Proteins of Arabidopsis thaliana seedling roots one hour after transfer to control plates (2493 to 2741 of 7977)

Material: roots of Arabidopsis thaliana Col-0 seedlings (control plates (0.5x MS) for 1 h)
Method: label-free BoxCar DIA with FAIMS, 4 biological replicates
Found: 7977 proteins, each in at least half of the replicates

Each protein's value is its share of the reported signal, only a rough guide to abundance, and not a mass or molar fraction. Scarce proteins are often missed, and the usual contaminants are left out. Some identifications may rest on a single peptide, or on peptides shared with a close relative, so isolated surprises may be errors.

GSTU25 (Glutathione S-transferase U25): 61 ppm; ARP7 (Actin-related protein 7): 61 ppm; PECT1 (Ethanolamine-phosphate cytidylyltransferase): 61 ppm; KIN11 (SNF1-related protein kinase catalytic subunit alpha KIN11): 61 ppm; LHCB2.2/LHCB2.1/LHCB2.4 (Chlorophyll a-b binding protein 2.2, chloroplastic): 61 ppm; NUP205 (Nuclear pore complex protein NUP205): 61 ppm; ABCC1 (ABC transporter C family member 1): 61 ppm; MAG5 (Protein transport protein SEC16A homolog): 61 ppm; At3g07230 (wound-responsive protein-like protein): 61 ppm; RH12 (DEAD-box ATP-dependent RNA helicase 12): 61 ppm; AT2G31060 (elongation factor family protein): 61 ppm.
TAF15B (Transcription initiation factor TFIID subunit 15b): 61 ppm; At5g07475 (Cupredoxin superfamily protein): 61 ppm; EMB2360 (Glutathione reductase, chloroplastic): 61 ppm; BGLU42 (Beta-glucosidase 42): 60 ppm; ALDH10A8 (Aminoaldehyde dehydrogenase ALDH10A8, chloroplastic): 60 ppm; AT4G33467 (Uncharacterized protein): 60 ppm, detected in 3 of 4; CYC1-1 (Cytochrome c1 1, heme protein, mitochondrial): 60 ppm; AT2G28790 (Pathogenesis-related thaumatin superfamily protein): 60 ppm; MES14 (Putative methylesterase 14, chloroplastic): 60 ppm; PVA11 (Vesicle-associated protein 1-1): 60 ppm; At3g54130 (Ataxin-3 homolog): 60 ppm.
At2g15860 (BAT2 domain protein): 60 ppm; At2g30880 (Pleckstrin homology (PH) domain-containing protein): 60 ppm; UBA2C (UBP1-associated protein 2C): 60 ppm; AT3G03340 (LUC7 related protein): 60 ppm; CPK32 (Calcium-dependent protein kinase 32): 60 ppm; At1g63660 (GMP synthase (glutamine-hydrolyzing)%2C putative / glutamine amidotransferase): 60 ppm; At5g64270 (splicing factor): 60 ppm; AT1G44770 (elongation factor): 60 ppm; CLMP1 (Protein CLMP1): 60 ppm; At2g47710 (Adenine nucleotide alpha hydrolases-like superfamily protein): 60 ppm; SSU3 (3-isopropylmalate dehydratase small subunit 3): 60 ppm.
HIPL1 (HIPL1 protein): 60 ppm; GAPA2 (Glyceraldehyde-3-phosphate dehydrogenase GAPA2, chloroplastic): 60 ppm; FKBP53 (Peptidyl-prolyl cis-trans isomerase FKBP53): 60 ppm; AT1G63830 (PLAC8 family protein): 60 ppm; At5g58300 (Probable inactive receptor kinase At5g58300): 60 ppm; FTSH12 (ATP-dependent zinc metalloprotease FTSH 12, chloroplastic): 60 ppm; CHR11 (ISWI chromatin-remodeling complex ATPase CHR11): 60 ppm; ABCC8 (ABC transporter C family member 8): 60 ppm; ATG13A (Autophagy-related protein 13a): 60 ppm; At1g64330 (myosin heavy chain-like protein): 60 ppm; GAPA1 (Glyceraldehyde-3-phosphate dehydrogenase GAPA1, chloroplastic): 60 ppm.
LARP6B (La-related protein 6B): 60 ppm; At3g14920 (Peptide-N4-(N-acetyl-beta-glucosaminyl)asparagine amidase A protein): 60 ppm; At5g07910 (Leucine-rich repeat (LRR) family protein): 60 ppm; VAMP711 (Vesicle-associated membrane protein 711): 60 ppm; RPT6A (26S proteasome regulatory subunit 8 homolog A): 60 ppm; SUMO2 (Small ubiquitin-related modifier 2): 59 ppm; At1g79010 (NADH dehydrogenase [ubiquinone] iron-sulfur protein 8-A, mitochondrial): 59 ppm; FIB2 (rRNA 2'-O-methyltransferase fibrillarin 2): 59 ppm; SAC7 (Phosphoinositide phosphatase SAC7): 59 ppm; At1g53200 (TAF RNA polymerase I subunit A): 59 ppm; WHY1 (Single-stranded DNA-binding protein WHY1, chloroplastic): 59 ppm.
ALDH10A9 (Aminoaldehyde dehydrogenase ALDH10A9, peroxisomal): 59 ppm; CSP3 (Cold shock domain-containing protein 3): 59 ppm; CCD1 (Carotenoid 9,10(9',10')-cleavage dioxygenase 1): 59 ppm; At2g33255 (Haloacid dehalogenase-like hydrolase domain-containing protein At2g33255): 59 ppm; AT1G45015 (MD-2-related lipid recognition domain-containing protein): 59 ppm; At2g33630 (NAD(P)-binding Rossmann-fold superfamily protein): 59 ppm; At3g46220 (E3 UFM1-protein ligase 1 homolog): 59 ppm; LECRK13 (L-type lectin-domain containing receptor kinase I.3): 59 ppm; AT4G39680 (SAP domain-containing protein): 59 ppm; At1g43190 (Polypyrimidine tract-binding protein homolog 3): 59 ppm; CEN (Protein CENTRORADIALIS-like): 59 ppm.
ALY1 (THO complex subunit 4A): 59 ppm; FAP1 (Fatty-acid-binding protein 1): 59 ppm; P58IPK (DnaJ protein P58IPK homolog): 59 ppm; At1g29350 (RNA polymerase II degradation factor-like protein (DUF1296)): 59 ppm; AT3G22220 (hAT transposon superfamily): 59 ppm; IQD32 (Protein IQ-DOMAIN 32): 59 ppm; SYP51 (Syntaxin-51): 59 ppm; At3g18410 (NADH dehydrogenase [ubiquinone] 1 beta subcomplex subunit 10-B): 59 ppm; IPS1 (Inositol-3-phosphate synthase isozyme 1): 59 ppm; ETFB (Electron transfer flavoprotein subunit beta, mitochondrial): 59 ppm; PURA1 (Transcription factor Pur-alpha 1): 59 ppm.
ERABP1 (Auxin-binding protein 1): 59 ppm; DXR (1-deoxy-D-xylulose 5-phosphate reductoisomerase, chloroplastic): 59 ppm; At4g10140 (transmembrane protein): 59 ppm; PNSL5 (Photosynthetic NDH subunit of lumenal location 5, chloroplastic): 59 ppm; NUCL1 (Nucleolin 1): 59 ppm; BGAL4 (Beta-galactosidase 4): 58 ppm; SCPL48 (Serine carboxypeptidase-like 48): 58 ppm; At5g51830 (Probable fructokinase-7): 58 ppm; CCaP1 (Cytosolic calcium-binding protein 1): 58 ppm; At1g71810 (Uncharacterized aarF domain-containing protein kinase At1g71810, chloroplastic): 58 ppm; VPS51 (Vacuolar protein sorting-associated protein 51 homolog): 58 ppm.
AT5G17060 (ADP-ribosylation factor B1B): 58 ppm; PTEN2A (Phosphatidylinositol 3,4,5-trisphosphate 3-phosphatase and protein-tyrosine-phosphatase PTEN2A): 58 ppm; At5g17000 (Zinc-binding dehydrogenase family protein): 58 ppm; OEP37 (Outer envelope pore protein 37, chloroplastic): 58 ppm; UGT89C1 (Flavonol 7-O-rhamnosyltransferase): 58 ppm; CRRSP55 (Cysteine-rich repeat secretory protein 55): 58 ppm; PRA1D (PRA1 family protein D): 58 ppm; AT4G32930 (Uncharacterized protein): 58 ppm; PER50 (Peroxidase 50): 58 ppm; ECA2 (Calcium-transporting ATPase 2, endoplasmic reticulum-type): 58 ppm; CHIB1 (Acidic endochitinase): 58 ppm.
DCI1 (Delta(3,5)-Delta(2,4)-dienoyl-CoA isomerase, peroxisomal): 58 ppm; DRMH1 (Dormancy-associated protein homolog 1): 58 ppm; AT4G15790 (uveal autoantigen with coiled-coil/ankyrin): 58 ppm; At1g27020 (plant/protein): 58 ppm; At2g24580 (Probable sarcosine oxidase): 58 ppm; STA1 (Protein STABILIZED1): 58 ppm; PER54 (Peroxidase 54): 58 ppm; KAS2 (3-oxoacyl-[acyl-carrier-protein] synthase II, chloroplastic): 58 ppm; TSA1 (Tryptophan synthase alpha chain, chloroplastic): 58 ppm; OOP (Organellar oligopeptidase A, chloroplastic/mitochondrial): 58 ppm; GPX8 (Probable glutathione peroxidase 8): 58 ppm.
At1g77710 (Ubiquitin-fold modifier 1): 58 ppm; GSNAP (Gamma-soluble NSF attachment protein): 58 ppm; GYRA (DNA gyrase subunit A, chloroplastic/mitochondrial): 58 ppm; PPA5 (Soluble inorganic pyrophosphatase 5): 58 ppm; SSL6 (Protein STRICTOSIDINE SYNTHASE-LIKE 6): 58 ppm; AT2G25355 (PNAS-3-like protein): 58 ppm; PER31 (Peroxidase 31): 58 ppm; GSTU20 (Glutathione S-transferase U20): 58 ppm; PUB44 (U-box domain-containing protein 44): 58 ppm; MAP65-2 (65-kDa microtubule-associated protein 2): 58 ppm; At2g37990 (Ribosome biogenesis regulatory protein homolog): 58 ppm.
CCZ1B (Vacuolar fusion protein CCZ1 homolog B): 58 ppm; At4g08350 (Putative transcription elongation factor SPT5 homolog 1): 58 ppm; At1g26460 (Pentatricopeptide repeat-containing protein At1g26460, mitochondrial): 58 ppm; AT5G04885 (Glycosyl hydrolase family protein): 58 ppm; NMT3 (Phosphoethanolamine N-methyltransferase 3): 58 ppm; AT2G31740 (S-adenosyl-L-methionine-dependent methyltransferases superfamily protein): 58 ppm; TMN11 (Transmembrane 9 superfamily member 11): 58 ppm; ASHR2 (Histone-lysine N-methyltransferase ASHR2): 58 ppm; GLU1 (Ferredoxin-dependent glutamate synthase 1, chloroplastic/mitochondrial): 57 ppm; At2g34050 (ATP synthase F1 complex assembly factor): 57 ppm; At1g21065 (secondary thiamine-phosphate synthase enzyme): 57 ppm.
At1g05270 (TraB family protein): 57 ppm; At2g34740 (Probable protein phosphatase 2C 28): 57 ppm, detected in 3 of 4; At2g03820 (nonsense-mediated mRNA decay NMD3 family protein): 57 ppm; CM1 (Chorismate mutase 1, chloroplastic): 57 ppm; RPL19B (Large ribosomal subunit protein eL19z): 57 ppm; PPCS1 (Phosphopantothenate--cysteine ligase 1): 57 ppm; At5g02280 (SNARE-like superfamily protein): 57 ppm; LARP1A (La-related protein 1A): 57 ppm; FUC95A (Alpha-L-fucosidase 2): 57 ppm; PIRL4 (Plant intracellular Ras-group-related LRR protein 4): 57 ppm; SCL30 (Serine/arginine-rich SC35-like splicing factor SCL30): 57 ppm.
NOP5-1 (Probable nucleolar protein 5-1): 57 ppm; AT3G22950.1 (ADP-ribosylation factor C1): 57 ppm; AOC3 (Allene oxide cyclase 3, chloroplastic): 57 ppm; At2g01190 (Octicosapeptide/Phox/Bem1p family protein): 57 ppm; STR16 (Thiosulfate sulfurtransferase 16, chloroplastic): 57 ppm; At1g03120 (Late embryogenesis abundant protein 3): 57 ppm; RHM3 (Trifunctional UDP-glucose 4,6-dehydratase/UDP-4-keto-6-deoxy-D-glucose 3,5-epimerase/UDP-4-keto-L-rhamnose-reductase RHM3): 57 ppm; NPF2.9 (Protein NRT1/ PTR FAMILY 2.9): 57 ppm; NCS1 (Purine-uracil permease NCS1): 57 ppm; AT4G00800.1 (transducin family protein / WD-40 repeat family protein): 57 ppm; At2g45060 (alanine-tRNA ligase): 57 ppm.
CB5-A (Cytochrome b5 isoform A): 57 ppm; AT4G21660 (proline-rich spliceosome-associated (PSP) family protein): 57 ppm; AT2G16940 (Splicing factor%2C CC1-like protein): 57 ppm; PYRD (Dihydroorotate dehydrogenase (quinone), mitochondrial): 57 ppm; GAUT9 (Probable galacturonosyltransferase 9): 57 ppm; At2g18510 (RNA-binding (RRM/RBD/RNP motifs) family protein): 57 ppm; AT5G22310.1 (trichohyalin-like protein): 57 ppm, detected in 2 of 4; XCP2 (Cysteine protease XCP2): 57 ppm; TIF4A-3 (Eukaryotic initiation factor 4A-3): 57 ppm; IMPDH (Inosine-5'-monophosphate dehydrogenase 1): 57 ppm; RER1 (Protein RETICULATA-RELATED 1, chloroplastic): 57 ppm.
MOCS2 (Molybdopterin synthase catalytic subunit): 57 ppm; SLP2 (Shewanella-like protein phosphatase 2): 57 ppm; HIR1 (Hypersensitive-induced response protein 1): 56 ppm; RDL2 (Probable cysteine protease RDL2): 56 ppm; AT3G11450.1 (DnaJ and Myb-like DNA-binding domain-containing protein): 56 ppm; ECA1 (Calcium-transporting ATPase 1, endoplasmic reticulum-type): 56 ppm; AMT1-3 (Ammonium transporter 1 member 3): 56 ppm; AT5G60160.1 (Zn-dependent exopeptidases superfamily protein): 56 ppm; UPP (Uracil phosphoribosyltransferase, chloroplastic): 56 ppm; ARAC5 (Rac-like GTP-binding protein ARAC5): 56 ppm; AT1G78260 (RNA-binding (RRM/RBD/RNP motifs) family protein): 56 ppm.
PIMT1 (Protein-L-isoaspartate O-methyltransferase 1): 56 ppm; RH7 (DEAD-box ATP-dependent RNA helicase 7): 56 ppm; At5g12410 (THUMP domain-containing protein): 56 ppm; At1g26750 (Small ribosomal subunit protein mS23): 56 ppm; PCR8 (Protein PLANT CADMIUM RESISTANCE 8): 56 ppm; ASK10 (Shaggy-related protein kinase kappa): 56 ppm; AT4G15640 (adenylyl cyclase): 56 ppm; At5g23920 (transmembrane protein): 56 ppm; At3g16530 (Lectin-like protein At3g16530): 56 ppm; E1-BETA-2 (Pyruvate dehydrogenase E1 component subunit beta-3, chloroplastic): 56 ppm; SAT3 (Serine acetyltransferase 3, mitochondrial): 56 ppm.
At5g28740 (Tetratricopeptide repeat (TPR)-like superfamily protein): 56 ppm; AT1G51160 (SNARE-like superfamily protein): 56 ppm; AT3G60910 (S-adenosyl-L-methionine-dependent methyltransferases superfamily protein): 56 ppm; ARL8A (ADP-ribosylation factor-like protein 8a): 56 ppm; SS2 (Starch synthase 2, chloroplastic/amyloplastic): 56 ppm; AOX1A (Ubiquinol oxidase 1a, mitochondrial): 56 ppm; UGT73B4 (UDP-glycosyltransferase 73B4): 56 ppm; CLPP2 (ATP-dependent Clp protease proteolytic subunit 2, mitochondrial): 56 ppm; AGD7 (ADP-ribosylation factor GTPase-activating protein AGD7): 56 ppm; At3g25545 (trigger factor): 56 ppm; TRS130 (Trafficking protein particle complex II-specific subunit 130 homolog): 55 ppm.
SEC23B (Protein transport protein SEC23 B): 55 ppm; TTL (Uric acid degradation bifunctional protein TTL): 55 ppm; UPF2 (Regulator of nonsense transcripts UPF2): 55 ppm; At4g24290 (MACPF domain-containing protein At4g24290): 55 ppm; At1g73940 (tumor necrosis factor receptor family protein): 55 ppm; At5g42100 (Glucan endo-1,3-beta-glucosidase 10): 55 ppm; At5g48020 (2-oxoglutarate (2OG) and Fe(II)-dependent oxygenase superfamily protein): 55 ppm; HRD3A (ERAD-associated E3 ubiquitin-protein ligase component HRD3A): 55 ppm; YLMG1-1 (YlmG homolog protein 1-1, chloroplastic): 55 ppm; At1g21680 (DPP6 N-terminal domain-like protein): 55 ppm; MVP1 (Inactive GDSL esterase/lipase-like protein 25): 55 ppm.
GPP1 ((DL)-glycerol-3-phosphatase 1, mitochondrial): 55 ppm; AHA4 (ATPase 4, plasma membrane-type): 55 ppm; MPK6 (Mitogen-activated protein kinase 6): 55 ppm; AT5G10320 (ATP synthase subunit B): 55 ppm; RCCR (Red chlorophyll catabolite reductase, chloroplastic): 55 ppm; At4g18030 (Probable methyltransferase PMT14): 55 ppm; RPS3 (Small ribosomal subunit protein uS3m): 55 ppm; AT5G51220 (ubiquinol-cytochrome C chaperone family protein): 55 ppm; ACX4 (Acyl-coenzyme A oxidase 4, peroxisomal): 55 ppm; TPS11 (Probable alpha,alpha-trehalose-phosphate synthase [UDP-forming] 11): 55 ppm; VPS32.2 (Vacuolar protein sorting-associated protein 32 homolog 2): 55 ppm.
KEA2 (K(+) efflux antiporter 2, chloroplastic): 55 ppm; RPS15A (Small ribosomal subunit protein uS19u): 55 ppm; RPS9M (Small ribosomal subunit protein uS9m): 55 ppm; At5g15610 (Proteasome component (PCI) domain protein): 55 ppm; At1g14210 (Ribonuclease T2 family protein): 55 ppm; CYP81D11 (Cytochrome P450 81D11): 55 ppm; FD1 (Ferredoxin-1, chloroplastic): 55 ppm; GMD1 (GDP-mannose 4,6 dehydratase 1): 55 ppm; XI-2 (Myosin-6): 55 ppm; PPOX1 (Pyridoxine/pyridoxamine 5'-phosphate oxidase 1, chloroplastic): 55 ppm; At3g63260 (Protein kinase superfamily protein): 55 ppm.
AT3G12640 (RNA binding (RRM/RBD/RNP motifs) family protein): 55 ppm; POX1 (Proline dehydrogenase 1, mitochondrial): 55 ppm; HIR2 (Hypersensitive-induced response protein 2): 54 ppm; WHY3 (Single-stranded DNA-binding protein WHY3, chloroplastic): 54 ppm; AT1G24240 (Ribosomal protein L19 family protein): 54 ppm; HXK2 (Hexokinase-2): 54 ppm; AT2G32090.1 (Lactoylglutathione lyase / glyoxalase I family protein): 54 ppm; ACA4 (Calcium-transporting ATPase 4, plasma membrane-type): 54 ppm; HDT4 (Histone deacetylase HDT4): 54 ppm; At5g01210 (HXXXD-type acyl-transferase family protein): 54 ppm; PGMP (Phosphoglucomutase, chloroplastic): 54 ppm.
AT5G22080 (Chaperone DnaJ-domain superfamily protein): 54 ppm; At4g29690 (Alkaline-phosphatase-like family protein): 54 ppm; XI-K (Myosin-17): 54 ppm; NBR1 (Protein NBR1 homolog): 54 ppm; MAM3 (Methylthioalkylmalate synthase 3, chloroplastic): 54 ppm; RPS10A (Small ribosomal subunit protein eS10z): 54 ppm; VPS15 (Serine/threonine-protein kinase VPS15): 54 ppm.